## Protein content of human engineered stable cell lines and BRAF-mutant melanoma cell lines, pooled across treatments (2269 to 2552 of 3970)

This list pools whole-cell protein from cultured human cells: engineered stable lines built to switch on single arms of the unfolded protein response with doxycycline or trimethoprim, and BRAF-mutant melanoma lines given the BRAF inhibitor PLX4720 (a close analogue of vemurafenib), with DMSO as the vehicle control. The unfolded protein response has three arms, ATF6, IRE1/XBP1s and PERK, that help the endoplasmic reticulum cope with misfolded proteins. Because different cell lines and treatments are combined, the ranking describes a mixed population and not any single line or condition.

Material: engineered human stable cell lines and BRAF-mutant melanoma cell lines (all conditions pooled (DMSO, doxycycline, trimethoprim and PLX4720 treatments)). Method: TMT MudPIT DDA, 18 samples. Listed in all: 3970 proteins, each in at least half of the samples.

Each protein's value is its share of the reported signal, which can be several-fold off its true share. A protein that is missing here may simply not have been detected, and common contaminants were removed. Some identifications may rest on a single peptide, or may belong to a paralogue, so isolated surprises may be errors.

symbol	protein name	amount (ppm)
YEATS4	YEATS domain-containing protein 4	59
OBSL1	Obscurin-like protein 1	59
EIF2B3	Translation initiation factor eIF2B subunit gamma	59
PDXK	Pyridoxal kinase	59
ATP2C1	Calcium-transporting ATPase type 2C member 1	59
POFUT1	GDP-fucose protein O-fucosyltransferase 1	59
NLE1	Notchless protein homolog 1	59
AIP	AH receptor-interacting protein	59
TXNDC9	Thioredoxin domain-containing protein 9	59
ADD2	Beta-adducin	59
SFXN3	Sideroflexin-3	59
CUTA	Protein CutA	59
LPCAT1	Lysophosphatidylcholine acyltransferase 1	59
NUTF2	Nuclear transport factor 2	59
PPP1R14C	Protein phosphatase 1 regulatory subunit 14C	59
NUBP1	Cytosolic Fe-S cluster assembly factor NUBP1	59
GNAI3	Guanine nucleotide-binding protein G(i) subunit alpha-3	59
TRIM33	E3 ubiquitin-protein ligase TRIM33	59
ADNP	Activity-dependent neuroprotector homeobox protein	59
MRPL44	Large ribosomal subunit protein mL44	58
RAB21	Ras-related protein Rab-21	58
HACD2	Very-long-chain (3R)-3-hydroxyacyl-CoA dehydratase 2	58
FKBP15	FK506-binding protein 15	58
TMEM245	Transmembrane protein 245	58
ARFIP1	Arfaptin-1	58
KCNQ1	Potassium voltage-gated channel subfamily KQT member 1	58
MESD	LRP chaperone MESD	58
SCYL1	N-terminal kinase-like protein	58
OGFOD1	Prolyl 3-hydroxylase OGFOD1	58
PTPN11	Tyrosine-protein phosphatase non-receptor type 11	58
RNASEH2C	Ribonuclease H2 subunit C	58
RETREG3	Reticulophagy regulator 3	58
SYNGR2	Synaptogyrin-2	58
PHAX	Phosphorylated adapter RNA export protein	58
UCK2	Uridine-cytidine kinase 2	58
DDX27	Probable ATP-dependent RNA helicase DDX27	58
NELFB	Negative elongation factor B	58
LZTFL1	Leucine zipper transcription factor-like protein 1	58
EXOSC8	Exosome complex component RRP43	58
LEMD2	LEM domain-containing protein 2	58
CCDC117	Coiled-coil domain-containing protein 117	57
UBE4B	Ubiquitin conjugation factor E4 B	57
PDCD2L	Programmed cell death protein 2-like	57
CORO1B	Coronin-1B	57
PIAS3	E3 SUMO-protein ligase PIAS3	57
C18orf32	UPF0729 protein C18orf32	57
GCDH	Glutaryl-CoA dehydrogenase, mitochondrial	57
CASC3	Protein CASC3	57
KIF21A	Kinesin-like protein KIF21A	57
NCAPG	Condensin complex subunit 3	57
BAIAP2L1	BAR/IMD domain-containing adapter protein 2-like 1	57
BID	BH3-interacting domain death agonist	57
ACACA	Acetyl-CoA carboxylase 1	57
LACTB2	Endoribonuclease LACTB2	57
IRGQ	Immunity-related GTPase family Q protein	57
ATG16L1	Autophagy-related protein 16-1	57
GSTM3	Glutathione S-transferase Mu 3	57
ENDOD1	Endonuclease domain-containing 1 protein	57
KIN	DNA/RNA-binding protein KIN17	57
CWC27	Spliceosome-associated protein CWC27 homolog	57
KIFC1	Kinesin-like protein KIFC1	57
CGGBP1	CGG triplet repeat-binding protein 1	56
VAMP8	Vesicle-associated membrane protein 8	56
ANXA4	Annexin A4	56
NELFCD	Negative elongation factor C/D	56
MAP2K2	Dual specificity mitogen-activated protein kinase kinase 2	56
KIAA1143	Uncharacterized protein KIAA1143	56
TRIM24	Transcription intermediary factor 1-alpha	56
GTPBP1	GTP-binding protein 1	56
NUDCD3	NudC domain-containing protein 3	56
RHOT2	Mitochondrial Rho GTPase 2	56
COX7A2	Cytochrome c oxidase subunit 7A2, mitochondrial	56
EHBP1	EH domain-binding protein 1	56
ENY2	Transcription and mRNA export factor ENY2	56
HS1BP3	HCLS1-binding protein 3	56
STX17	Syntaxin-17	56
COPE	Coatomer subunit epsilon	56
DNPEP	Aspartyl aminopeptidase	56
MAVS	Mitochondrial antiviral-signaling protein	56
TXNDC17	Thioredoxin domain-containing protein 17	56
ARPIN	Arpin	56
GAA	Lysosomal alpha-glucosidase	55
CBR3	Carbonyl reductase [NADPH] 3	55
AAGAB	Alpha- and gamma-adaptin-binding protein p34	55
FAM120A	Constitutive coactivator of PPAR-gamma-like protein 1	55
FHOD1	FH1/FH2 domain-containing protein 1	55
MED8	Mediator of RNA polymerase II transcription subunit 8	55
MRPL28	Large ribosomal subunit protein bL28m	55
KMT2A	Histone-lysine N-methyltransferase 2A	55
TMA7	Translation machinery-associated protein 7	55
UPF3B	Regulator of nonsense transcripts 3B	55
COPG2	Coatomer subunit gamma-2	55
SF3A2	Splicing factor 3A subunit 2	55
CYB5R1	NADH-cytochrome b5 reductase 1	55
ALDH1B1	Aldehyde dehydrogenase X, mitochondrial	55
SEC31A	Protein transport protein Sec31A	55
KHDC4	KH homology domain-containing protein 4	54
INF2	Inverted formin-2	54
CCDC50	Coiled-coil domain-containing protein 50	54
TSPYL1	Testis-specific Y-encoded-like protein 1	54
ACOX1	Peroxisomal acyl-coenzyme A oxidase 1	54
KDM1A	Lysine-specific histone demethylase 1A	54
SLAIN2	SLAIN motif-containing protein 2	54
SCAMP1	Secretory carrier-associated membrane protein 1	54
PURB	Transcriptional regulator protein Pur-beta	54
CPSF4	Cleavage and polyadenylation specificity factor subunit 4	54
MAP2K4	Dual specificity mitogen-activated protein kinase kinase 4	54
NUP210	Nuclear pore membrane glycoprotein 210	54
NHP2	H/ACA ribonucleoprotein complex subunit 2	53
CD44	CD44 antigen	53
SEC24D	Protein transport protein Sec24D	53
LYRM2	LYR motif-containing protein 2	53
EIF2B1	Translation initiation factor eIF2B subunit alpha	53
CUL4A	Cullin-4A	53
MTARC1	Mitochondrial amidoxime-reducing component 1	53
IAH1	Isoamyl acetate-hydrolyzing esterase 1 homolog	53
FHAD1	Forkhead-associated domain-containing protein 1	53
MAZ	Myc-associated zinc finger protein	53
NUDT9	ADP-ribose pyrophosphatase, mitochondrial	53
SMAP2	Stromal membrane-associated protein 2	53
SDCBP	Syntenin-1	53
TSPAN6	Tetraspanin-6	53
CBX5	Chromobox protein homolog 5	53
CHMP6	Charged multivesicular body protein 6	53
RAPGEF6	Rap guanine nucleotide exchange factor 6	52
STX5	Syntaxin-5	52
SDF4	45 kDa calcium-binding protein	52
NEMF	Ribosome quality control complex subunit NEMF	52
MSI2	RNA-binding protein Musashi homolog 2	52
GTF2E2	Transcription initiation factor IIE subunit beta	52
CASK	Peripheral plasma membrane protein CASK	52
PCNT	Pericentrin	52
INA	Alpha-internexin	52
H1-0	Histone H1.0	52
SHQ1	Protein SHQ1 homolog	52
CARM1	Histone-arginine methyltransferase CARM1	52
AAAS	Aladin	52
HOXA10	Homeobox protein Hox-A10	52
CCDC97	Coiled-coil domain-containing protein 97	52
UQCC2	Ubiquinol-cytochrome c reductase complex assembly factor 2	52
TXNL4A	Thioredoxin-like protein 4A	52
PICALM	Phosphatidylinositol-binding clathrin assembly protein	52
HMGN4	High mobility group nucleosome-binding domain-containing protein 4	52
RABEPK	Rab9 effector protein with kelch motifs	52
LSM14B	Protein LSM14 homolog B	51
POLR1G	DNA-directed RNA polymerase I subunit RPA34	51
GNPDA1	Glucosamine-6-phosphate deaminase 1	51
MARK2	Serine/threonine-protein kinase MARK2	51
GNB2	Guanine nucleotide-binding protein G(I)/G(S)/G(T) subunit beta-2	51
GALM	Galactose mutarotase	51
TMEM30A	Cell cycle control protein 50A	51
PSMB2	Proteasome subunit beta type-2	51
BNIP1	Vesicle transport protein SEC20	51
CERS2	Ceramide synthase 2	51
MAN2B1	Lysosomal alpha-mannosidase	51
CTR9	RNA polymerase-associated protein CTR9 homolog	51
CHD8	Chromodomain-helicase-DNA-binding protein 8	51
C11orf98	Uncharacterized protein C11orf98	51
MYO1D	Unconventional myosin-Id	51
BCR	Breakpoint cluster region protein	51
SUPV3L1	ATP-dependent RNA helicase SUPV3L1, mitochondrial	51
PSMG1	Proteasome assembly chaperone 1	51
HAUS1	HAUS augmin-like complex subunit 1	51
PPP4R1	Serine/threonine-protein phosphatase 4 regulatory subunit 1	51
ESF1	ESF1 homolog	50
GLUL	Glutamine synthetase	50
AAMDC	Mth938 domain-containing protein	50
PON2	Serum paraoxonase/arylesterase 2	50
CD81	CD81 antigen	50
UBE2Z	Ubiquitin-conjugating enzyme E2 Z	50
PRCC	Proline-rich protein PRCC	50
PBK	Lymphokine-activated killer T-cell-originated protein kinase	50
GCSH	Glycine cleavage system H protein, mitochondrial	50
CXADR	Coxsackievirus and adenovirus receptor	50
PI4KB	Phosphatidylinositol 4-kinase beta	50
CKAP2	Cytoskeleton-associated protein 2	50
MFF	Mitochondrial fission factor	50
CFDP1	Craniofacial development protein 1	50
PPM1A	Protein phosphatase 1A	50
NDUFA8	NADH dehydrogenase [ubiquinone] 1 alpha subcomplex subunit 8	50
TXNRD2	Thioredoxin reductase 2, mitochondrial	50
CALCOCO2	Calcium-binding and coiled-coil domain-containing protein 2	50
SZRD1	SUZ RNA-binding domain-containing	50
MAOA	Amine oxidase [flavin-containing] A	50
CORO7	Coronin-7	49
DCUN1D1	DCN1-like protein 1	49
ITPA	Inosine triphosphate pyrophosphatase	49
STXBP3	Syntaxin-binding protein 3	49
SNRPD3	Small nuclear ribonucleoprotein Sm D3	49
NSUN5	28S rRNA (cytosine-C(5))-methyltransferase	49
ACSL1	Long-chain-fatty-acid--CoA ligase 1	49
ARL6IP1	ADP-ribosylation factor-like protein 6-interacting protein 1	49
TRPM4	Transient receptor potential cation channel subfamily M member 4	49
FSD1	Fibronectin type III and SPRY domain-containing protein 1	49
NDUFAF3	NADH dehydrogenase [ubiquinone] 1 alpha subcomplex assembly factor 3	49
SLTM	SAFB-like transcription modulator	49
TRIM9	E3 ubiquitin-protein ligase TRIM9	49
FLAD1	FAD synthase	49
ZNF629	Zinc finger protein 629	49
SUPT16H	FACT complex subunit SPT16	49
TM9SF3	Transmembrane 9 superfamily member 3	49
AFG2A	ATPase family gene 2 protein homolog A	48
UBE2E3	Ubiquitin-conjugating enzyme E2 E3	48
JUN	Transcription factor Jun	48
SLIT2	Slit homolog 2 protein	48
TMX2	Thioredoxin-related transmembrane protein 2	48
HSPA13	Heat shock 70 kDa protein 13	48
YRDC	Threonylcarbamoyl-AMP synthase	48
ITGA6	Integrin alpha-6	48
XIAP	E3 ubiquitin-protein ligase XIAP	48
SRGAP2C	SLIT-ROBO Rho GTPase-activating protein 2C	48
DERL1	Derlin-1	48
PPP4R2	Serine/threonine-protein phosphatase 4 regulatory subunit 2	48
ATG7	Ubiquitin-like modifier-activating enzyme ATG7	48
CCDC93	Coiled-coil domain-containing protein 93	48
UNC119B	Protein unc-119 homolog B	48
PSAP	Prosaposin	48
USP16	Ubiquitin carboxyl-terminal hydrolase 16	48
PEG10	Retrotransposon-derived protein PEG10	48
PKP2	Plakophilin-2	48
LARS2	Leucine--tRNA ligase, mitochondrial	48
RNF181	E3 ubiquitin-protein ligase RNF181	48
DR1	Protein Dr1	48
KIF23	Kinesin-like protein KIF23	48
TTC21B	Tetratricopeptide repeat protein 21B	48
TAF10	Transcription initiation factor TFIID subunit 10	48
PARG	Poly(ADP-ribose) glycohydrolase	48
MGA	MAX gene-associated protein	47
MRPL20	Large ribosomal subunit protein bL20m	47
PTBP3	Polypyrimidine tract-binding protein 3	47
RIDA	2-iminobutanoate/2-iminopropanoate deaminase	47
DNAJB12	DnaJ homolog subfamily B member 12	47
HIRIP3	HIRA-interacting protein 3	47
ARMCX3	Armadillo repeat-containing X-linked protein 3	47
SF3B4	Splicing factor 3B subunit 4	47
SPTLC1	Serine palmitoyltransferase 1	47
IKBKG	NF-kappa-B essential modulator	47
NUP37	Nucleoporin Nup37	47
BIRC6	Dual E2 ubiquitin-conjugating enzyme/E3 ubiquitin-protein ligase BIRC6	47
MVD	Diphosphomevalonate decarboxylase	47
TBK1	Serine/threonine-protein kinase TBK1	47
UPB1	Beta-ureidopropionase	47
GTF3C3	General transcription factor 3C polypeptide 3	47
DUSP3	Dual specificity protein phosphatase 3	47
UBE2E1	Ubiquitin-conjugating enzyme E2 E1	47
VPS26B	Vacuolar protein sorting-associated protein 26B	47
SLX9	Ribosome biogenesis protein SLX9 homolog	47
ISCU	Iron-sulfur cluster assembly enzyme ISCU	47
RFC5	Replication factor C subunit 5	47
POLRMT	DNA-directed RNA polymerase, mitochondrial	47
RALGAPA1	Ral GTPase-activating protein subunit alpha-1	46
RDH11	Retinol dehydrogenase 11	46
GTF2B	Transcription initiation factor IIB	46
TMEM230	Transmembrane protein 230	46
SLC39A10	Zinc transporter ZIP10	46
SH3BGRL3	SH3 domain-binding glutamic acid-rich-like protein 3	46
BAG3	BAG family molecular chaperone regulator 3	46
BLM	RecQ-like DNA helicase BLM	46
ASDURF	ASNSD1 upstream open reading frame protein	46
CMAS	N-acylneuraminate cytidylyltransferase	46
LENG8	Leukocyte receptor cluster member 8	46
TASOR	Protein TASOR	46
EIF4EBP1	Eukaryotic translation initiation factor 4E-binding protein 1	46
EML1	Echinoderm microtubule-associated protein-like 1	46
SRP19	Signal recognition particle 19 kDa protein	46
PPIL4	Peptidyl-prolyl cis-trans isomerase-like 4	46
GOLM1	Golgi membrane protein 1	46
SCAF1	Splicing factor, arginine/serine-rich 19	46
EP300	Histone acetyltransferase p300	46
CPSF2	Cleavage and polyadenylation specificity factor subunit 2	46
ATOX1	Copper transport protein ATOX1	46
SLC25A1	Tricarboxylate transport protein, mitochondrial	45
SRPK2	SRSF protein kinase 2	45
DCAF1	DDB1- and CUL4-associated factor 1	45
MED22	Mediator of RNA polymerase II transcription subunit 22	45
TPD52L1	Tumor protein D53	45
ABT1	Activator of basal transcription 1	45
PTTG1	Securin	45
DHX8	ATP-dependent RNA helicase DHX8	45
GIPC1	PDZ domain-containing protein GIPC1	45
DPH2	2-(3-amino-3-carboxypropyl)histidine synthase subunit 2	45
MAX	Protein max	45
COPRS	Coordinator of PRMT5 and differentiation stimulator	45
RAD23A	UV excision repair protein RAD23 homolog A	45